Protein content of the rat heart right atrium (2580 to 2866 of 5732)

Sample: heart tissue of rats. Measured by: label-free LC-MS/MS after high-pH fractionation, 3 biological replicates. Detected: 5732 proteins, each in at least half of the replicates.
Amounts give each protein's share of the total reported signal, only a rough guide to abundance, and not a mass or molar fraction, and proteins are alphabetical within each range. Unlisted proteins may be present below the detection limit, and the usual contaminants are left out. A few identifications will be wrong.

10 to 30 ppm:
- "MARCH5", septin 4
- Abcc1, ATP-binding cassette, subfamily C (CFTR/MRP), member 1
- Abcf2, ATP-binding cassette, subfamily F (GCN20), member 2
- Abi1, abl-interactor 1
- Abr, active BCR-related
- Adam10, ADAM metallopeptidase domain 10
- Agxt2l2, alanine--glyoxylate aminotransferase 2-like 2-like
- Ahsp, alpha hemoglobin stabilizing protein
- Anks1a, ankyrin repeat and sterile alpha motif domain containing 1A
- Ano6, anoctamin 6
- Ap2s1, adaptor-related protein complex 2, sigma 1 subunit
- Apip, APAF1 interacting protein
- Aplp2, amyloid beta (A4) precursor-like protein 2
- Arf5, ADP-ribosylation factor 5
- Arfgap1, ADP-ribosylation factor GTPase activating protein 1
- Arhgap18, Rho GTPase activating protein 18
- Arhgap35, Rho GTPase activating protein 35
- Arhgef12, Rho guanine nucleotide exchange factor (GEF) 12
- Asl, argininosuccinate lyase
- Atp6v0d1, ATPase, H+ transporting, lysosomal V0 subunit D1
- Atp6v1f, ATPase, H transporting, lysosomal V1 subunit F
- Babam2, BRISC and BRCA1-A complex member 2
- Brox, BRO1 domain and CAAX motif containing
- C2, complement component 2 (C2), mRNA
- C9orf72, Guanine nucleotide exchange factor C9orf72 homolog
- Car14, carbonic anhydrase 14
- Cav2, caveolin 2
- Cc2d1b, Coiled-coil and C2 domain-containing protein 1B
- Ccny, cyclin Y
- Cd44, Cd44 molecule
- Cdc5l, Cell division cycle 5-like protein
- Cecr5, cat eye syndrome chromosome region, candidate 5
- Celf1, CUGBP, Elav-like family member 1
- Cfhr1, complement factor H-related 1
- Chchd4, Mitochondrial intermembrane space import and assembly protein 40
- Cirbp, Cold-inducible RNA-binding protein
- Clic3, chloride intracellular channel 3
- Cog2, component of oligomeric golgi complex 2
- Cog3, component of oligomeric golgi complex 3
- Cort, kinesin family member 1B
- Daam1, dishevelled associated activator of morphogenesis 1
- Dcaf8, DDB1 and CUL4 associated factor 8
- Ddx42, DEAD (Asp-Glu-Ala-Asp) box helicase 42
- Dennd4b, DENN/MADD domain containing 4B
- Dennd4c, DENN/MADD domain containing 4C
- Dkc1, dyskeratosis congenita 1, dyskerin
- Dmxl1, Dmx-like 1
- Dnajc10, DnaJ homolog subfamily C member 10
- Dnajc7, DnaJ (Hsp40) homolog, subfamily C, member 7
- Dnajc9, DnaJ (Hsp40) homolog, subfamily C, member 9
- Dnm3, Dynamin-3
- Dpt, dermatopontin
- Dscr3, Down syndrome critical region gene 3
- Ednra, endothelin receptor type A
- Eef1e1, eukaryotic translation elongation factor 1 epsilon 1
- Eif2ak2, eukaryotic translation initiation factor 2-alpha kinase 2
- Eif2b2, eukaryotic translation initiation factor 2B, subunit 2 beta
- Eif4ebp1, eukaryotic translation initiation factor 4E binding protein 1
- Eif4g3, eukaryotic translation initiation factor 4 gamma, 3
- Elp2, Elongator complex protein 2
- Emb, embigin
- ENSRNOG00000008840, similar to motile sperm domain containing 1
- ENSRNOG00000017740, Uncharacterized protein
- ENSRNOG00000045728, hypothetical protein LOC100360726
- ENSRNOG00000046022, methylosome protein 50-like
- ENSRNOG00000046420, Uncharacterized protein
- Epm2a, epilepsy, progressive myoclonus type 2A
- Eps8, epidermal growth factor receptor pathway substrate 8
- Erh, enhancer of rudimentary homolog (Drosophila)
- Etl4, enhancer trap locus 4
- Exoc2, exocyst complex component 2
- Exoc3, exocyst complex component 3
- Exoc5, Exocyst complex component 5
- Fadd, Fas (TNFRSF6)-associated via death domain
- Faf2, FAS-associated factor 2
- Fam49a, family with sequence similarity 49, member A
- Fam98a, family with sequence similarity 98, member A
- Fars2, Phenylalanine--tRNA ligase, mitochondrial
- Fbxw5, F-box and WD repeat domain containing 5
- Fdps, farnesyl diphosphate synthase
- Fgl2, fibrinogen-like 2
- Fkbp9, Peptidyl-prolyl cis-trans isomerase FKBP9
- Fmc1, Protein FMC1 homolog
- Fmo3, flavin containing monooxygenase 3
- Fnta, farnesyltransferase, CAAX box, alpha
- Foxred1, FAD-dependent oxidoreductase domain containing 1
- Fundc1, FUN14 domain-containing protein 1
- Fundc2, FUN14 domain containing 2
- Fxr2, fragile X mental retardation, autosomal homolog 2
- Gatb, PET112-like (yeast)
- Gba, glucosidase, beta, acid
- Gga1, golgi associated, gamma adaptin ear containing, ARF binding protein 1
- Gna13, guanine nucleotide binding protein (G protein), alpha 13
- Gp5, platelet glycoprotein V-like
- Gpat3, Glycerol-3-phosphate acyltransferase 3
- Gsdmd, gasdermin D
- Gstm5, Glutathione S-transferase Mu 5
- Hacd1, protein tyrosine phosphatase-like (proline instead of catalytic arginine), member a
- Hbe1, hemoglobin, epsilon 1
- Hdgfl3, Hepatoma-derived growth factor-related protein 3
- Hdgfrp2, hepatoma-derived growth factor-related protein 2
- Hmgcs2, Hydroxymethylglutaryl-CoA synthase, mitochondrial
- Hsd17b12, Very-long-chain 3-oxoacyl-CoA reductase
- Hspa13, heat shock protein 70 family, member 13
- Igfbp7, insulin-like growth factor binding protein 7
- Igsf1, immunoglobulin superfamily, member 1
- Ilvbl, ilvB (bacterial acetolactate synthase)-like
- Impa2, inositol (myo)-1(or 4)-monophosphatase 2
- Ipo4, importin 4
- Irf2bp2, interferon regulatory factor 2 binding protein 2
- Isyna1, Inositol-3-phosphate synthase 1
- Itfg3, integrin alpha FG-GAP repeat containing 3
- Itm2b, Integral membrane protein 2B
- Itm2c, Integral membrane protein 2C
- Itpr3, inositol 1,4,5-trisphosphate receptor, type 3
- Itsn2, intersectin 2
- Jak1, Janus kinase 1
- Kctd12b, similar to potassium channel tetramerisation domain containing 12b
- Kif1c, kinesin family member 1C
- Klc2, kinesin light chain 2
- Klhl22, kelch-like family member 22
- Lamtor4, late endosomal/lysosomal adaptor, MAPK and MTOR activator 4
- Lars2, leucyl-tRNA synthetase 2, mitochondrial
- Lgals3bp, lectin, galactoside-binding, soluble, 3 binding protein
- Lhpp, phospholysine phosphohistidine inorganic pyrophosphate phosphatase
- Limd1, LIM domain-containing protein 1
- Lnpk, limb and neural patterns
- Lsm4, LSM4 homolog, U6 small nuclear RNA associated (S. cerevisiae)
- Lztfl1, leucine zipper transcription factor-like 1
- Lzts1, Leucine zipper putative tumor suppressor 1
- Magi3, membrane associated guanylate kinase, WW and PDZ domain containing 3
- Maip1, m-AAA protease-interacting protein 1, mitochondrial
- Man2a2, mannosidase, alpha, class 2A, member 2
- Map1s, microtubule-associated protein 1S
- Map2k3, dual specificity mitogen-activated protein kinase kinase 3-like
- Mapk12, Mitogen-activated protein kinase 12
- Mat2b, methionine adenosyltransferase II, beta
- Me2, malic enzyme 2, NAD(+)-dependent, mitochondrial
- Micu1, calcium binding atopy-related autoantigen 1
- Mpv17, MpV17 mitochondrial inner membrane protein
- Mrpl10, Large ribosomal subunit protein uL10m
- Mrpl14, mitochondrial ribosomal protein L14
- Mrpl19, mitochondrial ribosomal protein L19
- Mrpl21, mitochondrial ribosomal protein L21
- Mrpl27, mitochondrial ribosomal protein L27
- Mrpl40, Large ribosomal subunit protein mL40
- Mrpl49, mitochondrial ribosomal protein L49
- Mrpl53, mitochondrial ribosomal protein L53
- Mrps18b, mitochondrial ribosomal protein S18B
- Mrps26, mitochondrial ribosomal protein S26
- Msra, methionine sulfoxide reductase A
- Mt-co1, Cytochrome c oxidase subunit 1
- Mt-nd1, NADH-ubiquinone oxidoreductase chain 1
- Mtif2, mitochondrial translational initiation factor 2
- Mtx1, Metaxin 1
- Mybbp1a, MYB binding protein (P160) 1a
- Myh14, myosin, heavy chain 14, non-muscle
- Naa10, N(alpha)-acetyltransferase 10, NatA catalytic subunit
- Nagk, N-acetylglucosamine kinase
- Nap1l5, Nucleosome assembly protein 1-like 5
- Ndrg1, Protein NDRG1
- Ndufb2, NADH dehydrogenase (ubiquinone) 1 beta subcomplex, 2
- Nme3, NME/NM23 nucleoside diphosphate kinase 3
- Nmral1, NmrA-like family domain containing 1
- Npc2, Niemann-Pick disease, type C2
- Nt5c3b, 7-methylguanosine phosphate-specific 5'-nucleotidase
- Nudt13, nudix (nucleoside diphosphate linked moiety X)-type motif 13
- Nudt21, Cleavage and polyadenylation specificity factor subunit 5
- Nudt9, ADP-ribose pyrophosphatase, mitochondrial
- Nup205, nucleoporin 205
- Otud4, OTU deubiquitinase 4
- Otud6b, OTU domain containing 6B
- Paip1, poly(A) binding protein interacting protein 1
- Pald1, phosphatase domain containing, paladin 1
- Pars2, Probable proline--tRNA ligase, mitochondrial
- Pck2, phosphoenolpyruvate carboxykinase 2 (mitochondrial)
- Pcnp, PEST proteolytic signal-containing nuclear protein
- Pdcd6, Programmed cell death protein 6
- Pf4, Platelet factor 4
- Phgdh, phosphoglycerate dehydrogenase
- Pip4k2b, Phosphatidylinositol 5-phosphate 4-kinase type-2 beta
- Pip4k2c, phosphatidylinositol-5-phosphate 4-kinase, type II, gamma
- Pkn2, protein kinase N2
- Pm20d2, peptidase M20 domain containing 2
- Pon2, paraoxonase 2
- Ppcs, phosphopantothenoylcysteine synthetase
- Ppfibp1, PTPRF interacting protein, binding protein 1 (liprin beta 1)
- Ppih, peptidylprolyl isomerase H (cyclophilin H)
- Ppip5k2, diphosphoinositol pentakisphosphate kinase 2
- Ppme1, Protein phosphatase methylesterase 1
- Ppox, protoporphyrinogen oxidase
- Ppp6r1, protein phosphatase 6, regulatory subunit 1
- Preb, prolactin regulatory element binding
- Prkab2, protein kinase, AMP-activated, beta 2 non-catalytic subunit
- Prkca, Protein kinase C alpha type
- Prkg1, protein kinase, cGMP-dependent, type 1
- Prpf40a, PRP40 pre-mRNA processing factor 40 homolog A (S. cerevisiae)
- Prpsap1, phosphoribosyl pyrophosphate synthetase-associated protein 1
- Prrc1, proline-rich coiled-coil 1
- Prrc2b, proline-rich coiled-coil 2B
- Psmb10, proteasome (prosome, macropain) subunit, beta type 10
- Psmf1, Proteasome inhibitor PI31 subunit
- Ptgs1, prostaglandin-endoperoxide synthase 1
- Ptk2, protein tyrosine kinase 2
- Ptms, parathymosin
- Ptpn23, protein tyrosine phosphatase, non-receptor type 23
- Ptpn6, protein tyrosine phosphatase, non-receptor type 6
- Qrsl1, Glutamyl-tRNA(Gln) amidotransferase subunit A, mitochondrial
- Rab4a, Ras-related protein Rab-4A
- Rabggtb, Rab geranylgeranyltransferase, beta subunit
- Rabl6, RAB, member RAS oncogene family-like 6
- Rad21, RAD21 homolog (S. pombe)
- Ralb, v-ral simian leukemia viral oncogene homolog B
- Rbbp6, retinoblastoma binding protein 6
- Rbbp9, retinoblastoma binding protein 9
- Rbm5, RNA binding motif protein 5
- Rbx1, ring-box 1, E3 ubiquitin protein ligase
- Rela, v-rel avian reticuloendotheliosis viral oncogene homolog A
- Rer1, retention in endoplasmic reticulum sorting receptor 1
- RGD1562987, similar to cDNA sequence BC031181
- RGD1564138, similar to 60S ribosomal protein L29 (P23)
- RGD1565829, Protein RGD1565829
- Rpa1, replication protein A1
- Rpia, ribose 5-phosphate isomerase A
- Rprd1b, regulation of nuclear pre-mRNA domain containing 1B
- Rragc, Ras-related GTP binding C
- S100a16, S100 calcium binding protein A16
- Scrn3, secernin 3
- Sdcbp, syndecan binding protein
- Sdr39u1, short chain dehydrogenase/reductase family 39U, member 1
- Sec24a, SEC24 family member A
- Sec61b, Sec61 beta subunit
- Sec62, SEC62 homolog (S. cerevisiae)
- Sephs1, selenophosphate synthetase 1
- Serpina10, Protein Z-dependent protease inhibitor
- Setd3, Actin-histidine N-methyltransferase
- Sfxn3, sideroflexin 3
- Sgpl1, sphingosine-1-phosphate lyase 1
- Sh3bgrl3, SH3 domain binding glutamate-rich protein like 3
- Slain2, SLAIN motif family, member 2
- Slc3a2, solute carrier family 3 (amino acid transporter heavy chain), member 2
- Slc44a2, solute carrier family 44 (choline transporter), member 2
- Smu1, smu-1 suppressor of mec-8 and unc-52 homolog (C. elegans)
- Snf8, Vacuolar-sorting protein SNF8
- Sort1, sortilin 1
- Srp14, signal recognition particle 14
- Srsf5, serine/arginine-rich splicing factor 5
- Stam2, signal transducing adaptor molecule (SH3 domain and ITAM motif) 2
- Stat6, signal transducer and activator of transcription 6, interleukin-4 induced
- Stk24, serine/threonine kinase 24
- Sub1, SUB1 homolog (S. cerevisiae)
- Tatdn3, TatD DNase domain containing 3
- Tbc1d15, TBC1 domain family, member 15
- Tbc1d23, TBC1 domain family, member 23
- Tbl2, transducin (beta)-like 2
- Tcea1, transcription elongation factor A (SII) 1
- Tcerg1, transcription elongation regulator 1
- Tcof1, Treacher Collins-Franceschetti syndrome 1
- Tesc, tescalcin
- Thada, thyroid adenoma associated
- Tial1, Tia1 cytotoxic granule-associated RNA binding protein-like 1
- Timm29, similar to hypothetical protein BC011833
- Tmed5, transmembrane emp24 protein transport domain containing 5
- Tmem263, transmembrane protein 263
- Tprg1l, tumor protein p63 regulated 1-like
- Traf5, similar to TNF receptor-associated factor 5
- Trappc12, trafficking protein particle complex 12
- Trdn, triadin
- Tspan8, tetraspanin 8
- Tuba1c, tubulin alpha-1C chain-like
- Ube4a, ubiquitination factor E4A
- Ubqln4, ubiquilin 4
- Ubr1, ubiquitin protein ligase E3 component n-recognin 1
- Ubxn4, UBX domain protein 4
- Uqcc1, ubiquinol-cytochrome c reductase complex assembly factor 1
- Uqcc2, ubiquinol-cytochrome c reductase complex assembly factor 2
- Usp19, ubiquitin specific peptidase 19
- Usp4, ubiquitin specific peptidase 4 (proto-oncogene)
- Vbp1, von Hippel-Lindau binding protein 1
- Vps11, vacuolar protein sorting 11 homolog (S. cerevisiae)
- Vwf, von Willebrand factor
- Wdr24, WD repeat domain 24
- Wdr37, WD repeat domain 37
- Wipf3, WAS/WASL interacting protein family, member 3
- Yap1, yes-associated protein 1
- Yars2, tyrosyl-tRNA synthetase 2 (mitochondrial)
- Zbtb20, zinc finger and BTB domain containing 20